# Rattus norvegicus Zswim8 Zinc finger, SWIM-type containing 8 [A0A0G2K9R0]

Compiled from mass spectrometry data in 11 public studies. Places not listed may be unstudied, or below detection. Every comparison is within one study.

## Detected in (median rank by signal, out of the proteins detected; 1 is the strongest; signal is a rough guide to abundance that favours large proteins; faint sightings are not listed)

bone marrow mesenchymal stromal cells	rank 2300 of 7300 (1 study)
INS-1 cells	rank 2900 of 5000 (1 study)
neurointermediate lobe of pituitary	rank 3600 of 7300 (2 studies, 3000 to 4200)
hippocampus	rank 4000 of 8500 (2 studies, 3900 to 4100)
heart	rank 3700 of 6700 (1 study)
INS-1E cells	rank 4600 of 10000 (1 study)
frontal cortex	rank 3800 of 6700 (1 study)
cultured neuronal cells	rank 3900 of 6300 (1 study)
primitive heart tube	rank 4700 of 7100 (1 study)
heart primordium	rank 4800 of 7200 (1 study)

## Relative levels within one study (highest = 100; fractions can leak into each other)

fractions of INS-1E cells: cytoplasm 100, whole 46, nucleus 18, membranes 9

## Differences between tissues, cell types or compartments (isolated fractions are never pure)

cytoplasm vs total lysate [Rattus norvegicus INS-1E cells]: 1.7× higher (n=3)
membrane fraction vs total lysate [Rattus norvegicus INS-1E cells]: 6.2× lower (n=3)
nucleus vs total lysate [Rattus norvegicus INS-1E cells]: 2.7× lower (n=3)